Mus musculus Nsun5 (28S rRNA (cytosine-C(5))-methyltransferase)

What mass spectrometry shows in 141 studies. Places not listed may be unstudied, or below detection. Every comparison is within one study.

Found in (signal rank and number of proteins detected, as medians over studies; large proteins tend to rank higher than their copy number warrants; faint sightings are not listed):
- activated CD4+ T cells: #970 of 4600 (2 studies, 910 to 1000)
- cerebrospinal fluid: #810 of 1900 (1 study)
- ML-1 cells: #1800 of 7000 (1 study)
- fetal liver HSPCs: #1400 of 3800 (1 study)
- MH22a cells: #2000 of 6300 (1 study)
- spermatogonia: #2000 of 5900 (2 studies, 1200 to 2800)
- E0771 cells: #2200 of 6000 (1 study)
- CD8+ T cells: #2400 of 6800 (9 studies, middle half 2100 to 3800)
- pluripotent stem cells: #2500 of 7000 (1 study)
- preCFU-E bone marrow progenitors: #2000 of 4400 (1 study)
- LLC cells: #2200 of 5500 (1 study)
- B16-F10 cells: #2600 of 7400 (1 study)
- pancreatic cancer cells: #2600 of 7100 (1 study)
- spermatocytes: #2600 of 7000 (1 study)
- Th17 cells: #2400 of 6000 (1 study)
- induced regulatory T cells: #2000 of 3800 (1 study)
- immortalized bone marrow-derived macrophages: #2500 of 5700 (2 studies, 2200 to 2900)
- BMA3.1A7 cells: #2500 of 5500 (1 study)
- Th2 cells: #2900 of 7200 (2 studies, 1900 to 3900)
- muscle satellite cells: #1800 of 2700 (1 study)
- activated B cells: #3200 of 7800 (2 studies, 2300 to 4100)
- CGR8 cells: #2900 of 6000 (1 study)
- hepatoma cells: #3500 of 8600 (1 study)
- naive CD4+ T cells: #2300 of 3800 (1 study)
- preMegE bone marrow progenitors: #2500 of 4200 (1 study)
- cytotoxic T cells: #3100 of 6600 (5 studies, 2300 to 3900)
- CD4+ T cells: #3300 of 7100 (5 studies, 2800 to 4700)
- T cells: #3200 of 6800 (2 studies, 2800 to 3600)
- embryonic stem cells: #2800 of 5000 (19 studies, middle half 2300 to 2900)
- blood progenitor cells: #3600 of 8300 (1 study)
- Neuro-2a cells: #3400 of 7200 (2 studies, 3000 to 3800)
- lymph node T cells: #3400 of 7000 (1 study)
- B cells: #3400 of 6800 (2 studies)
- gastruloids: #3000 of 5000 (1 study)
- RAW264.7 cells: #3400 of 6200 (1 study)
- spleen B cells: #3400 of 5900 (2 studies, 3300 to 3400)
- BV-2 cells: #3500 of 6200 (3 studies, 1800 to 4800)
- pancreatic cancer organoids: #3200 of 5100 (1 study)
- IMG microglial cells: #3900 of 7700 (2 studies, 3900 to 4000)
- immortalized macrophages: #3200 of 4900 (1 study)
- LM3 cells: #3400 of 5800 (1 study)
- J774A.1 cells: #3500 of 5900 (1 study)
- ovary: #4000 of 7900 (1 study)
- retinal progenitor cells: #3100 of 4700 (1 study)
- N9 microglia: #3600 of 6300 (1 study)
- spinal cord neural stem cells: #3400 of 5400 (1 study)
- cancer-associated fibroblasts: #3400 of 5500 (1 study)
- Ba/F3 cells: #3400 of 5300 (2 studies, 3000 to 3800)
- anterior presomitic mesoderm: #4100 of 7500 (1 study)
- NIH-3T3 cells: #3700 of 6200 (2 studies)
- kidney: #3900 of 6800 (1 study)
- activated splenocytes: #3400 of 5000 (1 study)
- pancreas: #4200 of 7900 (1 study)
- embryonic fibroblasts: #4000 of 6900 (10 studies, middle half 3200 to 4400)
- somites: #4200 of 7500 (1 study)
- mIMCD3 cells: #3600 of 5400 (1 study)
- Hepa 1-6 cells: #4200 of 7800 (1 study)
- small cell lung cancer cells: #3700 of 5700 (1 study)
- MutuDC cells: #3900 of 6400 (1 study)
- fibroblasts: #4000 of 6400 (2 studies, 3300 to 4600)
- head: #3800 of 5800 (1 study)
- NSC-34 cells: #4100 of 6300 (1 study)
- hematopoietic progenitor cells: #4300 of 6600 (1 study)
- embryo: #4000 of 5700 (1 study)
- bone marrow-derived macrophages: #4400 of 7000 (2 studies, 3700 to 5100)
- posterior presomitic mesoderm: #4600 of 7400 (1 study)
- MIN6 cells: #4900 of 8300 (1 study)
- colon epithelial cells: #4800 of 7700 (1 study)
- microglia: #4700 of 7200 (2 studies, 4600 to 4800)
- liver: #4900 of 7300 (3 studies, 3200 to 5000)
- spinal cord macrophages: #5200 of 8400 (1 study)
- glomerulus: #5000 of 7400 (2 studies, 4300 to 5700)
- colon: #5700 of 9400 (2 studies, 4600 to 6900)
- spinal cord stem cell cultures: #5200 of 7700 (1 study)
- spleen: #5600 of 8600 (3 studies, 4100 to 5700)
- thymus: #5400 of 8000 (1 study)
- testis: #5900 of 8900 (2 studies, 4900 to 7000)
- glomeruli: #6400 of 9700 (1 study)

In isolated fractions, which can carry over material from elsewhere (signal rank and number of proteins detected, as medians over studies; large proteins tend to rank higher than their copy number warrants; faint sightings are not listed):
- embryonic stem cells, chromatin: #740 of 4200 (3 studies, 320 to 910)
- pluripotent stem cells, chromatin: #940 of 5600 (1 study)
- embryonic stem cells, nucleus: #1200 of 6700 (1 study)

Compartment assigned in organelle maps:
- nucleus: liver

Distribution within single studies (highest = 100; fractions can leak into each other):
- blastocyst 100, morula 64, 8-cell embryo 52, 4-cell embryo 22, down to late 2-cell embryo 19

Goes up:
- mouse oocytes and preimplantation embryos; 8-cell embryo vs 4-cell embryo: 2.4× (n=3)
- primary B cells from mouse lymph nodes, activated in culture; LPS + IL-4 stimulation vs naive: 1.9× (n=3)
- primary B cells from mouse lymph nodes; activated vs naive: 2.1× (n=3)
- CD19+ B cells sorted from lymph nodes of adult C57BL/6 mice; LPS and IL-4 (24 h) vs naive: 2.1× (n=3)
- B cells purified from lymph nodes of adult C57BL/6 mice; anti-IgM (40 h) vs naive: 1.9× (n=3)
- B cells purified from lymph nodes of adult C57BL/6 mice; anti-IgM + anti-CD40 (40 h) vs naive: 2.2× (n=3)
- B cells purified from lymph nodes of adult C57BL/6 mice; anti-IgM + anti-CD40 + IL-4 (40 h) vs naive: 1.9× (n=3)
- B cells purified from lymph nodes of adult C57BL/6 mice; anti-IgM + IL-4 (40 h) vs naive: 1.5× (n=3)
- sorted CD45-intermediate B220-intermediate IgM-negative pro- and pre-B cell precursors from bone marrow of mice; leukemia with heterozygous mutant IL7R vs control pro/pre-B cells: 1.6× (n=3)
- sorted CD45-intermediate B220-intermediate IgM-negative pro- and pre-B cell precursors from bone marrow of mice; leukemia with homozygous mutant IL7R vs control pro/pre-B cells: 1.8× (n=3)
- primary CD4+ T cells from mice transduced with an empty vector; CD3/CD28 activation for 24 h vs non-stimulated, empty vector: 1.6× (n=4)
- CD8+ T cells from wild-type mice; CD3/CD28 stimulation for 48 h vs not stimulated, Foxk1 knockout: 1.7× (n=4)
- EpCAM+ colonic epithelial cells sorted from distal colon of C57BL/6 mice; wild-type C. rodentium-attached cells (6 dpi) vs uninfected: 1.6× (n=3)
- EpCAM+ colonic epithelial cells sorted from distal colon of C57BL/6 mice; CRM12 C. rodentium-attached cells (6 dpi) vs uninfected: 1.5× (n=3)
- mouse embryonic fibroblasts and early iPSC colonies during reprogramming with Yamanaka factors; CYLD-deficient vs wild-type, day 4 of reprogramming: 1.8× (n=3)
- mouse embryonic fibroblasts and early iPSC colonies during reprogramming with Yamanaka factors; day 3 vs day 0 of reprogramming, wild-type: 2× (n=3)
- mouse embryonic fibroblasts and early iPSC colonies during reprogramming with Yamanaka factors; day 3 vs day 0 of reprogramming, CYLD-deficient: 1.9× (n=3)
- immortalized mouse embryonic fibroblasts; Lonp1 siRNA knockdown (48 h) vs non-targeting siRNA: quantified only in LONP1 KD (n=3)
- mouse embryonic stem cells (E14TG2a) differentiated towards epiblast-like cells; 48 h of epiblast-like cell induction vs untreated: 1.5× (n=4)
- mouse embryonic stem cells (E14TG2a) differentiated towards epiblast-like cells; 72 h of epiblast-like cell induction vs untreated: 1.7× (n=4)
- immortalized mouse macrophages with CRISPR MARCKS knockout; LPS (24 h) vs untreated, in MARCKS knockout cells: 1.9× (n=3)
- mouse oocytes and preimplantation embryos; late 2-cell embryo vs late 1-cell embryo: quantified only in late 2-cell (n=3)

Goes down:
- primary B cells from mouse lymph nodes, activated in culture; rapamycin vs no rapamycin, both with anti-IgM + anti-CD40 + IL-4: 1.6× (n=3)
- cytoplasmic fraction of bone marrow cells from INR leukemic mice co-cultured with bone marrow endothelial cells; Compound 27 Elovl1 inhibitor (5 days) vs vehicle: 2× (n=3)
- membrane fraction of bone marrow cells from INR leukemic mice co-cultured with bone marrow endothelial cells; Compound 27 Elovl1 inhibitor (7 days) vs vehicle: 2.1× (n=3)
- decellularized extracellular matrix of colon from mice; DSS colitis day 10 vs healthy: 2.9× (n=5)
- EpCAM+ colonic epithelial cells sorted from distal colon of C57BL/6 mice; C. rodentium-attached vs non-attached cells, wild-type infection at 6 dpi: 1.7× (n=3)
- EpCAM+ colonic epithelial cells sorted from distal colon of C57BL/6 mice; C. rodentium-attached vs non-attached cells, CRM12 infection at 6 dpi: 1.5× (n=3)
- chromatin purified by SPACE from 46C mouse embryonic stem cells; 2i + LIF medium vs serum + LIF medium: 1.5× (n=2)
- mouse Hepa1-6 hepatoma cells; 6-AN/Cys@ZIF-8 (24 h) vs untreated: 1.8× (n=4)
- mouse kidney medullary (KM) cells; ethanol vs untreated, in wild-type cells: quantified only in WT untreated (n=3)
- mouse kidney medullary (KM) cells; ethanol vs untreated, in Bbs4 knockout cells: quantified only in Bbs4 KO untreated (n=3)
- mouse MH22a hepatoma cells; tirapazamine-resistant subline (kept in 5 µM tirapazamine) vs parental line: 1.5× (n=3)
- sorted male germ cells from mouse testis; zygotene vs leptotene spermatocytes: 1.7× (n=3)
- sorted male germ cells from mouse testis; early pachytene vs zygotene spermatocytes: 2.5× (n=3)
- sorted male germ cells from mouse testis; early diplotene vs late pachytene spermatocytes: 3.6× (n=3)

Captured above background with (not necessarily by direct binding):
- nuclear extracts of mouse embryonic stem cells incubated with beads; Klf2 pull-down vs control pull-down: 5.3× (n=2, technical repeats)
- streptavidin pull-downs with biotinylated RNA oligonucleotides from lysate of mouse NSC-34 cells; Biotin-pd7SK pull-down vs scrambled Biotin-scr control: quantified only in 7SK pull-down (n=3)

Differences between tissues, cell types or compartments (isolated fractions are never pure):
- Mus musculus liver; pericentric heterochromatin vs whole nuclei, liver: 13× higher (n=3)
- mouse neural stem cells; nucleus vs whole cell input: 1.5× higher (n=4)
- Mus musculus; preCFU-E vs preMegE, both wild type: 1.5× higher (n=3)